## Serine/threonine-protein kinase WNK2 (I79_001340) in Cricetulus griseus

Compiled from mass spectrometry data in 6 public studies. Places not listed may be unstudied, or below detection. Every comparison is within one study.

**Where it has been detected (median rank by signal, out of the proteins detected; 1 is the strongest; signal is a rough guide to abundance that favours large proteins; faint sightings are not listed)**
* CHO-K1GS cells: no. 850 of 4700 (1 study)
* CHO-K1 cells: no. 780 of 3700 (4 studies, 430 to 1600)
* CHO cells: no. 770 of 1100 (1 study)

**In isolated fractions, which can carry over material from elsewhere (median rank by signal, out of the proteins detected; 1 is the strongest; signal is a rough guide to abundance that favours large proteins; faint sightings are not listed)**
* CHO cells, subcellular fractions pooled: no. 440 of 4600 (1 study)